== TSC complex subunit 2 (TSC2), Bos taurus ==

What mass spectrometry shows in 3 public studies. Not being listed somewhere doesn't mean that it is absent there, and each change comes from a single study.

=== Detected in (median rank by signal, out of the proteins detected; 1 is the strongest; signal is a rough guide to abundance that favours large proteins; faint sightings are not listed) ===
- 4-6 cell embryo  no. 910 of 1600 (1 study)
- 8-12 cell embryo  no. 910 of 1600 (1 study)
- arcuate nucleus  no. 1900 of 4300 (1 study)
- kidney  no. 3100 of 5200 (1 study)